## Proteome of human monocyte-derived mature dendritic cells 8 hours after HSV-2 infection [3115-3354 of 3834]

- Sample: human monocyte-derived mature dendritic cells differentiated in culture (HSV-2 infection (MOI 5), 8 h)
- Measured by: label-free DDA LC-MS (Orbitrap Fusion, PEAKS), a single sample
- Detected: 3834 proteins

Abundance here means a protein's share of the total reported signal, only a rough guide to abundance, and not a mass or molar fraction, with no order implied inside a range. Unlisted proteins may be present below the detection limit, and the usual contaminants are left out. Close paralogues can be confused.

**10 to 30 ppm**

| Gene name | Protein name | Matched species |
| --- | --- | --- |
| ACOT8 | Acyl-coenzyme A thioesterase 8 | Homo sapiens |
| ACYP1 | Acylphosphatase | Homo sapiens |
| AFG3L2 | Mitochondrial inner membrane m-AAA protease component AFG3L2 | Homo sapiens |
| AKAP8 | A-kinase anchor protein 8 | Homo sapiens |
| ALDH1A1 | Aldehyde dehydrogenase 1A1 | Homo sapiens |
| ANKRD13A | Ankyrin repeat domain-containing protein 13A | Homo sapiens |
| ATP11B | Phospholipid-transporting ATPase IF | Homo sapiens |
| BCL2L13 | Bcl-2-like protein 13 | Homo sapiens |
| CD2BP2 | CD2 antigen cytoplasmic tail-binding protein 2 | Homo sapiens |
| CDC23 | Cell division cycle protein 23 homolog | Homo sapiens |
| CECR1 | Adenosine deaminase CECR1 | Homo sapiens |
| CLCN5 | H(+)/Cl(-) exchange transporter 5 | Homo sapiens |
| COPS7A | COP9 signalosome complex subunit 7a | Homo sapiens |
| COPS7B | COP9 signalosome complex subunit 7b | Homo sapiens |
| CPSF2 | Cleavage and polyadenylation specificity factor subunit 2 | Homo sapiens |
| DCPS | m7GpppX diphosphatase | Homo sapiens |
| DHX38 | Pre-mRNA-splicing factor ATP-dependent RNA helicase PRP16 | Homo sapiens |
| EBI3 | Interleukin-27 subunit beta | Homo sapiens |
| ECE1 | Endothelin-converting enzyme 1 | Homo sapiens |
| EFL1 | Elongation factor-like GTPase 1 | Homo sapiens |
| ENPP4 | Bis(5'-adenosyl)-triphosphatase ENPP4 | Homo sapiens |
| ERC1 | ELKS/Rab6-interacting/CAST family member 1 | Homo sapiens |
| GEMIN5 | Gem-associated protein 5 | Homo sapiens |
| GPAT4 | Glycerol-3-phosphate acyltransferase 4 | Homo sapiens |
| HLA-C | HLA class I histocompatibility antigen, C alpha chain | Homo sapiens |
| HSPA14 | Heat shock 70 kDa protein 14 | Homo sapiens |
| INPP5K | Inositol polyphosphate 5-phosphatase K | Homo sapiens |
| LARS2 | Probable leucine--tRNA ligase mitochondrial | Homo sapiens |
| LIMCH1 | LIM and calponin homology domains-containing protein 1 | Homo sapiens |
| MAIP1 | m-AAA protease-interacting protein 1, mitochondrial | Homo sapiens |
| MLST8 | Target of rapamycin complex subunit LST8 | Homo sapiens |
| MPZL1 | Myelin protein zero-like protein 1 | Homo sapiens |
| MRPS22 | Small ribosomal subunit protein mS22 | Homo sapiens |
| NFXL1 | NF-X1-type zinc finger protein NFXL1 | Homo sapiens |
| NUDCD1 | NudC domain-containing protein 1 | Homo sapiens |
| NXF1 | Nuclear RNA export factor 1 | Homo sapiens |
| OAS2 | 2'-5'-oligoadenylate synthase 2 | Homo sapiens |
| OXR1 | Oxidation resistance protein 1 | Homo sapiens |
| PIP4K2B | Phosphatidylinositol 5-phosphate 4-kinase type-2 beta | Homo sapiens |
| PIP5K1C | Phosphatidylinositol 4-phosphate 5-kinase type-1 gamma | Homo sapiens |
| PML | Protein PML | Homo sapiens |
| PPP1R8 | Nuclear inhibitor of protein phosphatase 1 | Homo sapiens |
| RAB27A | Ras-related protein Rab-27A | Homo sapiens |
| RASAL2 | Ras GTPase-activating protein nGAP | Homo sapiens |
| RDH14 | Retinol dehydrogenase 14 | Homo sapiens |
| SCAF1 | Splicing factor, arginine/serine-rich 19 | Homo sapiens |
| SCAF4 | SR-related and CTD-associated factor 4 | Homo sapiens |
| SDC2 | Syndecan-2 | Homo sapiens |
| SEH1L | Nucleoporin SEH1 | Homo sapiens |
| SQLE | Squalene monooxygenase | Homo sapiens |
| STRN4 | Striatin-4 | Homo sapiens |
| TAB2 | TGF-beta-activated kinase 1 and MAP3K7-binding protein 2 | Homo sapiens |
| TLE3 | Transducin-like enhancer protein 3 | Homo sapiens |
| UL55 | Tegument protein UL55 | Human herpesvirus 1 |
| UPF3B | Regulator of nonsense transcripts 3B | Homo sapiens |
| YPEL5 | Protein yippee-like 5 | Homo sapiens |

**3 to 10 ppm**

| Gene | Protein name | Organism |
| --- | --- | --- |
| ABCD1 | ATP-binding cassette sub-family D member 1 | Homo sapiens |
| ACVRL1 | Serine/threonine-protein kinase receptor | Homo sapiens |
| ADNP | Activity-dependent neuroprotector homeobox protein | Homo sapiens |
| AGO1 | Protein argonaute-1 | Homo sapiens |
| AMPD3 | AMP deaminase 3 | Homo sapiens |
| AP5B1 | AP-5 complex subunit beta-1 | Homo sapiens |
| ARHGAP26 | Rho GTPase-activating protein 26 | Homo sapiens |
| ASH2L | Set1/Ash2 histone methyltransferase complex subunit ASH2 | Homo sapiens |
| ATG5 | Autophagy protein 5 | Homo sapiens |
| ATG9A | Autophagy-related protein 9A | Homo sapiens |
| ATP9B | Probable phospholipid-transporting ATPase IIB | Homo sapiens |
| ATXN10 | Ataxin-10 | Homo sapiens |
| C6orf106 | Inflammation and lipid regulator with UBA-like and NBR1-like domains | Homo sapiens |
| CAMSAP1 | Calmodulin-regulated spectrin-associated protein 1 | Homo sapiens |
| CBFB | Core-binding factor subunit beta | Homo sapiens |
| CCDC43 | Coiled-coil domain-containing protein 43 | Homo sapiens |
| CD74 | HLA class II histocompatibility antigen gamma chain | Homo sapiens |
| CDC27 | Cell division cycle protein 27 homolog | Homo sapiens |
| CHCHD3 | MICOS complex subunit MIC19 | Homo sapiens |
| CHM | Rab proteins geranylgeranyltransferase component A 1 | Homo sapiens |
| CHUK | Inhibitor of nuclear factor kappa-B kinase subunit alpha | Homo sapiens |
| CNOT2 | CCR4-NOT transcription complex subunit 2 | Homo sapiens |
| CNOT3 | CCR4-NOT transcription complex subunit 3 | Homo sapiens |
| COG6 | Conserved oligomeric Golgi complex subunit 6 | Homo sapiens |
| COLEC12 | Collectin-12 | Homo sapiens |
| COMMD7 | COMM domain-containing protein 7 | Homo sapiens |
| CPQ | Carboxypeptidase Q | Homo sapiens |
| CSNK1A1 | Casein kinase I isoform alpha | Homo sapiens |
| CST7 | Cystatin-F | Homo sapiens |
| CTBS | Di-N-acetylchitobiase | Homo sapiens |
| CTNNBL1 | Beta-catenin-like protein 1 | Homo sapiens |
| CTTNBP2NL | CTTNBP2 N-terminal-like protein | Homo sapiens |
| DDB2 | DNA damage-binding protein 2 | Homo sapiens |
| DDX46 | Probable ATP-dependent RNA helicase DDX46 | Homo sapiens |
| DDX58 | Probable ATP-dependent RNA helicase DDX58 | Homo sapiens |
| DENND4A | C-myc promoter-binding protein | Homo sapiens |
| DHRS1 | Dehydrogenase/reductase SDR family member 1 | Homo sapiens |
| DIP2B | Disco-interacting protein 2 homolog B | Homo sapiens |
| DNAJC21 | DnaJ homolog subfamily C member 21 | Homo sapiens |
| DOP1B | Protein DOP1B | Homo sapiens |
| DPEP3 | Dipeptidase 3 | Homo sapiens |
| EIPR1 | EARP and GARP complex-interacting protein 1 | Homo sapiens |
| ELOVL1 | Very long chain fatty acid elongase 1 | Homo sapiens |
| EPDR1 | Mammalian ependymin-related protein 1 | Homo sapiens |
| ETV3 | ETS translocation variant 3 | Homo sapiens |
| EXOC6 | Exocyst complex component 6 | Homo sapiens |
| EXOSC9 | Exosome complex component RRP45 | Homo sapiens |
| FMR1 | Fragile X mental retardation 1 isoform CRA_e | Homo sapiens |
| FRMD8 | FERM domain-containing protein 8 | Homo sapiens |
| GCC1 | GRIP and coiled-coil domain-containing protein 1 | Homo sapiens |
| GGT5 | Glutathione hydrolase 5 proenzyme | Homo sapiens |
| GLB1 | Beta-galactosidase | Homo sapiens |
| GOLM2 | Protein GOLM2 | Homo sapiens |
| GTF2B | Transcription initiation factor IIB | Homo sapiens |
| GTF2F1 | General transcription factor IIF subunit 1 | Homo sapiens |
| GTF3C5 | General transcription factor 3C polypeptide 5 | Homo sapiens |
| HLA-F | HLA class I histocompatibility antigen, alpha chain F | Homo sapiens |
| HSD3B7 | 3 beta-hydroxysteroid dehydrogenase type 7 | Homo sapiens |
| HTATSF1 | 17S U2 SnRNP complex component HTATSF1 | Homo sapiens |
| HYPK | Huntingtin-interacting protein K | Homo sapiens |
| IFIH1 | Interferon-induced helicase C domain-containing protein 1 | Homo sapiens |
| IK | Protein Red | Homo sapiens |
| IL18 | Interleukin-18 | Homo sapiens |
| ILKAP | Integrin-linked kinase-associated serine/threonine phosphatase 2C | Homo sapiens |
| ITGA4 | Integrin alpha-4 | Homo sapiens |
| ITSN1 | Intersectin-1 | Homo sapiens |
| IWS1 | Protein IWS1 homolog | Homo sapiens |
| KIAA2013 | Uncharacterized protein KIAA2013 | Homo sapiens |
| KIF1B | Kinesin-like protein KIF1B | Homo sapiens |
| KIF3B | Kinesin-like protein KIF3B | Homo sapiens |
| KLC2 | Kinesin light chain 2 | Homo sapiens |
| LEMD3 | Inner nuclear membrane protein Man1 | Homo sapiens |
| LGALS9B | Galectin-9B | Homo sapiens |
| LRCH1 | Leucine-rich repeat and calponin homology domain-containing protein 1 | Homo sapiens |
| LRCH3 | DISP complex protein LRCH3 | Homo sapiens |
| LRSAM1 | E3 ubiquitin-protein ligase LRSAM1 | Homo sapiens |
| LYAR | Cell growth-regulating nucleolar protein | Homo sapiens |
| MAN1B1 | Endoplasmic reticulum mannosyl-oligosaccharide 1,2-alpha-mannosidase | Homo sapiens |
| MAN2B2 | Alpha-mannosidase | Homo sapiens |
| MCRIP1 | HCG1818442 isoform CRA_a | Homo sapiens |
| METTL3 | N(6)-adenosine-methyltransferase catalytic subunit METTL3 | Homo sapiens |
| MFN2 | Mitofusin-2 | Homo sapiens |
| MICALL2 | MICAL-like protein 2 | Homo sapiens |
| MKRN1 | E3 ubiquitin-protein ligase makorin-1 | Homo sapiens |
| MRPL38 | Large ribosomal subunit protein mL38 | Homo sapiens |
| MRPL44 | Large ribosomal subunit protein mL44 | Homo sapiens |
| MRPL53 | Large ribosomal subunit protein mL53 | Homo sapiens |
| MRPL54 | Large ribosomal subunit protein mL54 | Homo sapiens |
| MRPS9 | Small ribosomal subunit protein uS9m | Homo sapiens |
| MRTO4 | mRNA turnover protein 4 homolog | Homo sapiens |
| MTHFD1L | Monofunctional C1-tetrahydrofolate synthase, mitochondrial | Homo sapiens |
| MTOR | Serine/threonine-protein kinase mTOR | Homo sapiens |
| MX2 | Interferon-induced GTP-binding protein Mx2 | Homo sapiens |
| MYH11 | Myosin-11 | Homo sapiens |
| MYH14 | Myosin-14 | Homo sapiens |
| NAAA | N-acylethanolamine-hydrolyzing acid amidase | Homo sapiens |
| NAV1 | Neuron navigator 1 | Homo sapiens |
| NEDD8 | Ubiquitin-like protein NEDD8 | Homo sapiens |
| NOL9 | Polynucleotide 5'-hydroxyl-kinase NOL9 | Homo sapiens |
| NUMA1 | Nuclear mitotic apparatus protein 1 | Homo sapiens |
| NUP37 | Nucleoporin Nup37 | Homo sapiens |
| NUP85 | Nuclear pore complex protein Nup85 | Homo sapiens |
| OS9 | Protein OS-9 | Homo sapiens |
| OXSM | 3-oxoacyl-[acyl-carrier-protein] synthase, mitochondrial | Homo sapiens |
| PANK2 | Pantothenate kinase 2, mitochondrial | Homo sapiens |
| PCYOX1L | Prenylcysteine oxidase 1-like | Homo sapiens |
| PELP1 | Proline- glutamic acid- and leucine-rich protein 1 | Homo sapiens |
| PHKB | Phosphorylase b kinase regulatory subunit beta | Homo sapiens |
| PITPNM1 | Membrane-associated phosphatidylinositol transfer protein 1 | Homo sapiens |
| PLEKHF2 | Pleckstrin homology domain-containing family F member 2 | Homo sapiens |
| PNKP | Bifunctional polynucleotide phosphatase/kinase | Homo sapiens |
| POGLUT3 | Protein O-glucosyltransferase 3 | Homo sapiens |
| PPIH | Peptidyl-prolyl cis-trans isomerase H | Homo sapiens |
| PPP1R11 | E3 ubiquitin-protein ligase PPP1R11 | Homo sapiens |
| PPP6R2 | Serine/threonine-protein phosphatase 6 regulatory subunit 2 | Homo sapiens |
| PRPF38B | Pre-mRNA-splicing factor 38B | Homo sapiens |
| PTGIR | Prostacyclin receptor | Homo sapiens |
| RAB20 | Ras-related protein Rab-20 | Homo sapiens |
| RAB23 | Ras-related protein Rab-23 | Homo sapiens |
| RBBP6 | E3 ubiquitin-protein ligase RBBP6 | Homo sapiens |
| RBM5 | RNA-binding protein 5 | Homo sapiens |
| RENBP | N-acylglucosamine 2-epimerase | Homo sapiens |
| REPS1 | RalBP1-associated Eps domain-containing protein 1 | Homo sapiens |
| RHBDF2 | Inactive rhomboid protein 2 | Homo sapiens |
| RILP | Rab-interacting lysosomal protein | Homo sapiens |
| ROCK2 | Rho-associated protein kinase 2 | Homo sapiens |
| RPRD2 | Regulation of nuclear pre-mRNA domain-containing protein 2 | Homo sapiens |
| RUBCN | Run domain Beclin-1-interacting and cysteine-rich domain-containing protein | Homo sapiens |
| SFXN1 | Sideroflexin-1 | Homo sapiens |
| SH3PXD2A | SH3 and PX domain-containing protein 2A | Homo sapiens |
| SIRT2 | NAD-dependent protein deacetylase sirtuin-2 | Homo sapiens |
| SLC25A12 | Electrogenic aspartate/glutamate antiporter SLC25A12, mitochondrial | Homo sapiens |
| SLC4A2 | Anion exchange protein 2 | Homo sapiens |
| SLC7A5 | Large neutral amino acids transporter small subunit 1 | Homo sapiens |
| SLIT1 | Slit homolog 1 protein | Homo sapiens |
| SMARCD1 | SWI/SNF-related matrix-associated actin-dependent regulator of chromatin subfamily D member 1 | Homo sapiens |
| SNTB1 | Beta-1-syntrophin | Homo sapiens |
| SPEN | Msx2-interacting protein | Homo sapiens |
| SPRED2 | Sprouty-related, EVH1 domain-containing protein 2 | Homo sapiens |
| SRPK2 | SRSF protein kinase 2 | Homo sapiens |
| STAG1 | Cohesin subunit SA-1 | Homo sapiens |
| STAT2 | Signal transducer and activator of transcription 2 | Homo sapiens |
| STAT4 | Signal transducer and activator of transcription 4 | Homo sapiens |
| STRIP1 | Striatin-interacting protein 1 | Homo sapiens |
| STX16 | Syntaxin-16 | Homo sapiens |
| STX3 | Syntaxin-3 | Homo sapiens |
| STXBP1 | Syntaxin-binding protein 1 | Homo sapiens |
| SURF1 | Surfeit locus protein 1 | Homo sapiens |
| TBCE | Tubulin-specific chaperone E | Homo sapiens |
| TBCEL | Tubulin-specific chaperone cofactor E-like protein | Homo sapiens |
| TCF25 | Ribosome quality control complex subunit TCF25 | Homo sapiens |
| TCP11L1 | T-complex protein 11-like protein 1 | Homo sapiens |
| TLE1 | Transducin-like enhancer protein 1 | Homo sapiens |
| TNFAIP3 | Tumor necrosis factor alpha-induced protein 3 | Homo sapiens |
| TOR1B | Torsin-1B | Homo sapiens |
| TOR4A | Torsin-4A | Homo sapiens |
| TOX4 | TOX high mobility group box family member 4 | Homo sapiens |
| TP53I3 | Quinone oxidoreductase PIG3 | Homo sapiens |
| TPRN | Taperin | Homo sapiens |
| TRAPPC8 | Trafficking protein particle complex subunit 8 | Homo sapiens |
| TRIM26 | Tripartite motif-containing protein 26 | Homo sapiens |
| TRM1 | Tripartite terminase subunit 1 | Human herpesvirus 1 |
| TRMT61A | tRNA (adenine(58)-N(1))-methyltransferase catalytic subunit TRMT61A | Homo sapiens |
| TRNT1 | CCA tRNA nucleotidyltransferase 1, mitochondrial | Homo sapiens |
| UBA5 | Ubiquitin-like modifier-activating enzyme 5 | Homo sapiens |
| UBXN7 | UBX domain-containing protein 7 | Homo sapiens |
| UL7 | Cytoplasmic envelopment protein 1 | Human herpesvirus 1 |
| UMAD1 | UBAP1-MVB12-associated (UMA)-domain containing protein 1 | Homo sapiens |
| US11 | Accessory factor US11 | Human herpesvirus 1 |
| USP11 | Ubiquitin carboxyl-terminal hydrolase 11 | Homo sapiens |
| VAT1L | Synaptic vesicle membrane protein VAT-1 homolog-like | Homo sapiens |
| VPS8 | Vacuolar protein sorting-associated protein 8 homolog | Homo sapiens |
| VWA8 | von Willebrand factor A domain-containing protein 8 | Homo sapiens |
| WAPL | Wings apart-like protein homolog | Homo sapiens |
| WASHC2A | WASH complex subunit 2A | Homo sapiens |
| WDR7 | WD repeat-containing protein 7 | Homo sapiens |
| XPO6 | Exportin-6 | Homo sapiens |
| YLPM1 | YLP motif-containing protein 1 | Homo sapiens |
| ZC3H11A | Zinc finger CCCH domain-containing protein 11A | Homo sapiens |
| ZC3HAV1 | Zinc finger CCCH-type antiviral protein 1 | Homo sapiens |
| ZFYVE26 | Zinc finger FYVE domain-containing protein 26 | Homo sapiens |
| ZGPAT | Zinc finger CCCH-type with G patch domain-containing protein | Homo sapiens |
| ZNF622 | Cytoplasmic 60S subunit biogenesis factor ZNF622 | Homo sapiens |
| ZNF687 | Zinc finger protein 687 | Homo sapiens |